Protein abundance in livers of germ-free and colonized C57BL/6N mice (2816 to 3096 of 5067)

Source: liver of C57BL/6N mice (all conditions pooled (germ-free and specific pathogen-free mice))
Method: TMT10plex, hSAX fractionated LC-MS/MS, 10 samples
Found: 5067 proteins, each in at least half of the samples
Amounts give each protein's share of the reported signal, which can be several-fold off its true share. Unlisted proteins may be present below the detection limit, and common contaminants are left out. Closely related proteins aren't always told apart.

rank	gene name	protein	amount (ppm)
2816	Usp39	Ubiquitin carboxyl-terminal hydrolase 39	57
2817	Uba5	Ubiquitin-like modifier-activating enzyme 5	57
2818	Klhdc4	Kelch domain-containing protein 4	57
2819	Hmgcr	3-hydroxy-3-methylglutaryl-coenzyme A reductase	57
2820	Stx8	Syntaxin-8	57
2821	Slc38a4	Sodium-coupled neutral amino acid transporter 4	57
2822	Uba3	NEDD8-activating enzyme E1 catalytic subunit	57
2823	Sfxn3	Sideroflexin-3	57
2824	Mecp2	Methyl-CpG-binding protein 2	56
2825	Gpcpd1	Glycerophosphocholine phosphodiesterase GPCPD1	56
2826	Sult5a1	Protein Sult5a1	56
2827	Lclat1	Lysocardiolipin acyltransferase 1	56
2828	Tfr2	Transferrin receptor protein 2	56
2829	Vps13d	Protein Vps13d	56
2830	Ebp	3-beta-hydroxysteroid-Delta(8),Delta(7)-isomerase	56
2831	Nup54	Nuclear pore complex protein Nup54	56
2832	Pttg1ip	Pituitary tumor-transforming gene 1 protein-interacting protein	56
2833	Chmp2b	Charged multivesicular body protein 2b	56
2834	Jpt2	Jupiter microtubule associated homolog 2	56
2835	Mrps27	Small ribosomal subunit protein mS27	56
2836	Nfu1	NFU1 iron-sulfur cluster scaffold homolog, mitochondrial	56
2837	Stag2	Cohesin subunit SA-2	56
2838	Cnot3	CCR4-NOT transcription complex subunit 3	56
2839	Trappc12	Trafficking protein particle complex subunit 12	56
2840	S100a6	Protein S100-A6	56
2841	Retreg2	Reticulophagy regulator 2	56
2842	Erlec1	Endoplasmic reticulum lectin 1	56
2843	Hpcal1	Hippocalcin-like protein 1	56
2844	Paf1	RNA polymerase II-associated factor 1 homolog	56
2845	Pspc1	Paraspeckle component 1	56
2846	H2-Q10	H-2 class I histocompatibility antigen, Q10 alpha chain	56
2847	Cftr	Cystic fibrosis transmembrane conductance regulator	56
2848	Prpf3	U4/U6 small nuclear ribonucleoprotein Prp3	55
2849	Ergic3	Endoplasmic reticulum-Golgi intermediate compartment protein 3	55
2850	Ccdc12	Coiled-coil domain-containing protein 12	55
2851	Srp14	Signal recognition particle 14 kDa protein	55
2852	Fto	Alpha-ketoglutarate-dependent dioxygenase FTO	55
2853	Timmdc1	Complex I assembly factor TIMMDC1, mitochondrial	55
2854	Gng12	Guanine nucleotide-binding protein G(I)/G(S)/G(O) subunit gamma-12	55
2855	Bid	BH3-interacting domain death agonist	55
2856	Nptn	Neuroplastin	55
2857	Shroom2	Protein Shroom2	55
2858	Hamp2	Hepcidin-2	55
2859	Hsd17b7	3-keto-steroid reductase/17-beta-hydroxysteroid dehydrogenase 7	55
2860	Guf1	Translation factor Guf1, mitochondrial	55
2861	Mrps6	Small ribosomal subunit protein bS6m	55
2862	Rnaset2b	Ribonuclease T2B	55
2863	Ccdc9	Coiled-coil domain-containing protein 9	55
2864	Plcg1	1-phosphatidylinositol 4,5-bisphosphate phosphodiesterase gamma-1	55
2865	Smap	Small acidic protein	55
2866	Irgm2	Immunity-related GTPase family M protein 2	55
2867	Fxn	Frataxin, mitochondrial	55
2868	Yes1	Tyrosine-protein kinase Yes	55
2869	Tefm	Transcription elongation factor, mitochondrial	55
2870	Gopc	Golgi-associated PDZ and coiled-coil motif-containing protein	55
2871	Hao2	2-Hydroxyacid oxidase 2	55
2872	Pfdn5	Prefoldin subunit 5	55
2873	Tcea3	Transcription elongation factor A protein 3	55
2874	Tmem126a	Transmembrane protein 126A	55
2875	Rab4a	Ras-related protein Rab-4A	55
2876	Stub1	E3 ubiquitin-protein ligase CHIP	55
2877	Mlxipl	Carbohydrate-responsive element-binding protein	55
2878	Stmn1	Stathmin	55
2879	Lrrc40	Leucine-rich repeat-containing protein 40	55
2880	Abcb6	ATP-binding cassette sub-family B member 6	55
2881	Plxna4	Plexin-A4	55
2882	Gucy1b1	Guanylate cyclase soluble subunit beta-1	55
2883	Nars2	Asparaginyl-tRNA synthetase	54
2884	Fbxo22	F-box only protein 22	54
2885	Col6a5	Collagen alpha-5(VI) chain	54
2886	Hip1	Huntingtin-interacting protein 1	54
2887	Fbln5	Fibulin-5	54
2888	Adck5	Uncharacterized aarF domain-containing protein kinase 5	54
2889	Skic3	Superkiller complex protein 3	54
2890	Snrpg	Small nuclear ribonucleoprotein G	54
2891	Coq4	Ubiquinone biosynthesis protein COQ4 homolog, mitochondrial	54
2892	Dctn3	Dynactin subunit 3	54
2893	Pkn2	Serine/threonine-protein kinase N2	54
2894	Cyp2b10	Cytochrome P450 2B10	54
2895	Tom1	Target of Myb1 membrane trafficking protein	54
2896	Scyl2	SCY1-like protein 2	54
2897	Rpa1	Replication protein A 70 kDa DNA-binding subunit	54
2898	Timm23	Mitochondrial import inner membrane translocase subunit Tim23	54
2899	Eif3m	Eukaryotic translation initiation factor 3 subunit M	54
2900	Nudt16	U8 snoRNA-decapping enzyme	54
2901	Babam2	BRISC and BRCA1-A complex member 2	54
2902	Tsc22d3	TSC22 domain family protein 3	54
2903	Nup160	Nuclear pore complex protein Nup160	54
2904	Serpind1	Heparin cofactor 2	54
2905	Cetn2	Centrin-2	54
2906	Stam2	Signal transducing adapter molecule 2	54
2907	Ndufaf4	NADH dehydrogenase [ubiquinone] 1 alpha subcomplex assembly factor 4	54
2908	Rbm5	RNA-binding protein 5	54
2909	Anp32b	Acidic leucine-rich nuclear phosphoprotein 32 family member B	54
2910	Tinagl1	Tubulointerstitial nephritis antigen-like	54
2911	Cpsf7	Cleavage and polyadenylation specificity factor subunit 7	53
2912	Ubp1	Upstream-binding protein 1	53
2913	Khdrbs1/Khdrbs2	KH domain-containing, RNA-binding, signal transduction-associated protein 1	53
2914	Csrp2	Cysteine and glycine-rich protein 2	53
2915	Dtnb	Dystrobrevin beta	53
2916	Rabggtb	Geranylgeranyl transferase type-2 subunit beta	53
2917	Plrg1	Pleiotropic regulator 1	53
2918	H2ax	Histone H2AX	53
2919	Gnb1/Gnb3	Guanine nucleotide-binding protein G(I)/G(S)/G(T) subunit beta-1	53
2920	Gatad2a	Transcriptional repressor p66 alpha	53
2921	Ube2o	(E3-independent) E2 ubiquitin-conjugating enzyme UBE2O	53
2922	Smpd2	Sphingomyelin phosphodiesterase 2	53
2923	Ahsa2	Activator of 90 kDa heat shock protein ATPase homolog 2	53
2924	Derl2	Derlin-2	53
2925	Slc4a4	Electrogenic sodium bicarbonate cotransporter 1	53
2926	Tex2	Testis-expressed protein 2	53
2927	Rnf20	E3 ubiquitin-protein ligase BRE1A	53
2928	Wdr11	WD repeat-containing protein 11	53
2929	Abraxas2	BRISC complex subunit Abraxas 2	53
2930	P4ha1	Prolyl 4-hydroxylase subunit alpha-1	53
2931	Tmem38b	Trimeric intracellular cation channel type B	53
2932	Sdhaf2	Succinate dehydrogenase assembly factor 2, mitochondrial	53
2933	Pik3r4	Phosphoinositide 3-kinase regulatory subunit 4	53
2934	Dpm1	Dolichol-phosphate mannosyltransferase subunit 1	53
2935	Dis3	Exosome complex exonuclease RRP44	53
2936	Rnase4	Ribonuclease 4	53
2937	Maip1	m-AAA protease-interacting protein 1, mitochondrial	53
2938	Bola1	BolA-like protein 1	53
2939	Ubqln4	Ubiquilin-4	53
2940	Tnpo3	Transportin-3	53
2941	Ccdc43	Coiled-coil domain-containing protein 43	53
2942	Rbm8a	RNA-binding protein 8A	53
2943	Nat10	RNA cytidine acetyltransferase	53
2944	Ifit1	Antiviral innate immune response effector IFIT1	53
2945	Ermp1	Endoplasmic reticulum metallopeptidase 1	53
2946	Ccdc90b	Coiled-coil domain-containing protein 90B, mitochondrial	52
2947	Tomm40	Mitochondrial import receptor subunit TOM40 homolog	52
2948	Gtpbp4	GTP-binding protein 4	52
2949	Slc4a1ap	Protein Slc4a1ap	52
2950	Ptpa	Serine/threonine-protein phosphatase 2A activator	52
2951	Tmem33	Transmembrane protein 33	52
2952	Ganc	Neutral alpha-glucosidase C	52
2953	Sil1	Nucleotide exchange factor SIL1	52
2954	Them4	Acyl-coenzyme A thioesterase THEM4	52
2955	Efr3a	Protein EFR3 homolog A	52
2956	Babam1	BRISC and BRCA1-A complex member 1	52
2957	Rbm15	RNA-binding protein 15	52
2958	Eef1e1	Eukaryotic translation elongation factor 1 epsilon-1	52
2959	Ppil1	Peptidyl-prolyl cis-trans isomerase-like 1	52
2960	Rdh13	Retinol dehydrogenase 13	52
2961	Actr1a	Alpha-centractin	52
2962	Cdk6	Cyclin-dependent kinase 6	52
2963	Ppbp	Chemokine (C-X-C motif) ligand 7, isoform CRA_b	52
2964	Cdh5	Cadherin-5	52
2965	Zc3h7b	Zinc finger CCCH type containing 7B	52
2966	Dnajc2	DnaJ homolog subfamily C member 2	52
2967	Slc22a27	Solute carrier family 22 member 27	52
2968	Asap1	Arf-GAP with SH3 domain, ANK repeat and PH domain-containing protein 1	52
2969	Rmnd1	Required for meiotic nuclear division protein 1 homolog	52
2970	Rabl3	Rab-like protein 3	52
2971	Nid2	Nidogen-2	52
2972	Tpp1	Tripeptidyl-peptidase 1	52
2973	Rprd1b	Regulation of nuclear pre-mRNA domain-containing protein 1B	52
2974	Cd36	Platelet glycoprotein 4	52
2975	Mrps30	Large ribosomal subunit protein mL65	52
2976	Crnkl1	Crooked neck-like protein 1	51
2977	Fam98a	Protein FAM98A	51
2978	Fam3c	Protein FAM3C	51
2979	Aqp9	Aquaporin-9	51
2980	Cdk11b	Cyclin-dependent kinase 11B	51
2981	Niban1	Protein Niban 1	51
2982	Shank3	SH3 and multiple ankyrin repeat domains protein 3	51
2983	Baz1b	Tyrosine-protein kinase BAZ1B	51
2984	Synrg	Synergin gamma	51
2985	Parp14	Protein mono-ADP-ribosyltransferase PARP14	51
2986	Ptpn23	Tyrosine-protein phosphatase non-receptor type 23	51
2987	Agfg2	Arf-GAP domain and FG repeat-containing protein 2	51
2988	Selenot	Thioredoxin reductase-like selenoprotein T	51
2989	Rcc2	Protein RCC2	51
2990	Fhod1	FH1/FH2 domain-containing protein 1	51
2991	Pank1	Pantothenate kinase 1	51
2992	Mien1	Migration and invasion enhancer 1	51
2993	Acot9/Acot10	Acyl-coenzyme A thioesterase 9, mitochondrial	51
2994	Asah1	Acid ceramidase	51
2995	Kpna1	Importin subunit alpha-5	51
2996	Prkca	Protein kinase C alpha type	51
2997	Larp4b	La-related protein 4B	51
2998	Rpl39	Large ribosomal subunit protein eL39	51
2999	Parp12	Protein mono-ADP-ribosyltransferase PARP12	51
3000	Postn	Periostin	51
3001	Kcmf1	E3 ubiquitin-protein ligase KCMF1	51
3002	Appl2	DCC-interacting protein 13-beta	51
3003	Gtf3c1	General transcription factor 3C polypeptide 1	51
3004	Stx7	Syntaxin-7	51
3005	Ostf1	Osteoclast-stimulating factor 1	51
3006	Wdr91	WD repeat-containing protein 91	50
3007	Ythdf1	YTH domain-containing family protein 1	50
3008	Vars2	Valine--tRNA ligase, mitochondrial	50
3009	Luzp1	Leucine zipper protein 1	50
3010	Arhgap17	Rho GTPase-activating protein 17	50
3011	Nnmt	Nicotinamide N-methyltransferase	50
3012	Cyp4f13	Protein Cyp4f13	50
3013	Cpn2	Carboxypeptidase N subunit 2	50
3014	Stra6l	Stimulated by retinoic acid gene 6 protein-like	50
3015	Reps1	RalBP1-associated Eps domain-containing protein 1	50
3016	Slain2	SLAIN motif-containing protein 2	50
3017	Smarcd2	SWI/SNF-related matrix-associated actin-dependent regulator of chromatin subfamily D member 2	50
3018	Wnk1	Serine/threonine-protein kinase WNK1	50
3019	Nbas	Protein Nbas	50
3020	Ascc3	Activating signal cointegrator 1 complex subunit 3	50
3021	Idnk	Probable gluconokinase	50
3022	Hfe	Hereditary hemochromatosis protein homolog	50
3023	Lcat	Phosphatidylcholine-sterol acyltransferase	50
3024	Ate1	Arginyl-tRNA--protein transferase 1	50
3025	Pym1	Partner of Y14 and mago	50
3026	Mocs2	Molybdopterin synthase sulfur carrier subunit	50
3027	Uba7	Ubiquitin-like modifier-activating enzyme 7	50
3028	Pfdn1	Prefoldin subunit 1	50
3029	Folr2	Folate receptor beta	50
3030	Thoc7	THO complex subunit 7 homolog	50
3031	Armt1	Damage-control phosphatase ARMT1	50
3032	Phka1	Phosphorylase b kinase regulatory subunit alpha, skeletal muscle isoform	50
3033	Ghitm	Growth hormone-inducible transmembrane protein	49
3034	Strn	Striatin	49
3035	Armc10	Armadillo repeat-containing protein 10	49
3036	Abhd6	Monoacylglycerol lipase ABHD6	49
3037	Dctn4	Dynactin subunit 4	49
3038	Arhgap35	Rho GTPase-activating protein 35	49
3039	Acyp1	Acylphosphatase-1	49
3040	Zranb2	Zinc finger Ran-binding domain-containing protein 2	49
3041	Dars2	Aspartate--tRNA ligase, mitochondrial	49
3042	Msr1	Macrophage scavenger receptor types I and II	49
3043	Cep104	Centrosomal protein of 104 kDa	49
3044	Sdc1	Syndecan-1	49
3045	Ugt2b35	UDP-glucuronosyltransferase	49
3046	Tbcd	Tubulin-specific chaperone D	49
3047	Lsm6	U6 snRNA-associated Sm-like protein LSm6	49
3048	Zmat2	Zinc finger matrin-type protein 2	49
3049	Gadd45gip1	Large ribosomal subunit protein mL64	49
3050	Ubxn6	UBX domain-containing protein 6	49
3051	Aip	AH receptor-interacting protein	49
3052	Bmp2k	BMP-2-inducible protein kinase	49
3053	Thumpd1	THUMP domain-containing protein 1	49
3054	Bsdc1	BSD domain-containing protein 1	49
3055	Atp6v1g1	V-type proton ATPase subunit G 1	49
3056	Itprid2	Protein ITPRID2	49
3057	Vps4a	Vacuolar protein sorting-associated protein 4A	49
3058	Homer2	Homer protein homolog 2	49
3059	Akt1s1	Proline-rich AKT1 substrate 1	49
3060	Yap1	Transcriptional coactivator YAP1	49
3061	Mrpl18	Large ribosomal subunit protein uL18m	49
3062	Nfxl1	Protein Nfxl1	49
3063	Xpnpep3	Xaa-Pro aminopeptidase 3	49
3064	Acap2	Arf-GAP with coiled-coil, ANK repeat and PH domain-containing protein 2	49
3065	Pdcd6	Programmed cell death protein 6	48
3066	Synj1	Synaptojanin-1	48
3067	Smoc1	SPARC-related modular calcium-binding protein 1	48
3068	Itgb2	Integrin beta-2	48
3069	Cyp2b13	Cytochrome P450, family 2, subfamily b, polypeptide 13	48
3070	L3hypdh	Trans-L-3-hydroxyproline dehydratase	48
3071	Aak1	AP2-associated protein kinase 1	48
3072	Acot11	Acyl-coenzyme A thioesterase 11	48
3073	Cyp2c67	Cytochrome P450, family 2, subfamily c, polypeptide 67	48
3074	S100a10	Protein S100-A10	48
3075	F11r	Junctional adhesion molecule A	48
3076	Cwc15	Spliceosome-associated protein CWC15 homolog	48
3077	Cda	Cytidine deaminase	48
3078	Cdc73	Parafibromin	48
3079	Ubr2	E3 ubiquitin-protein ligase UBR2	48
3080	Kdelr2/Kdelr1/Kdelr3	ER lumen protein-retaining receptor 2	48
3081	Shfl	Shiftless antiviral inhibitor of ribosomal frameshifting protein homolog	48
3082	Errfi1	ERBB receptor feedback inhibitor 1	47
3083	Prox1	Prospero homeobox protein 1	47
3084	Ripk1	Receptor-interacting serine/threonine-protein kinase 1	47
3085	Prpf39	Pre-mRNA-processing factor 39	47
3086	Mrps34	Small ribosomal subunit protein mS34	47
3087	Tatdn1	Deoxyribonuclease TATDN1	47
3088	Gtf3c4	General transcription factor 3C polypeptide 4	47
3089	Arl6ip5	PRA1 family protein 3	47
3090	Kdsr	3-ketodihydrosphingosine reductase	47
3091	Hmox1	Heme oxygenase 1	47
3092	Drg2	Developmentally-regulated GTP-binding protein 2	47
3093	Col4a2	Collagen alpha-2(IV) chain	47
3094	Sirt3	NAD-dependent protein deacetylase sirtuin-3	47
3095	Vkorc1l1	Vitamin K epoxide reductase complex subunit 1-like protein 1	47
3096	Coa5	Cytochrome c oxidase assembly factor 5	47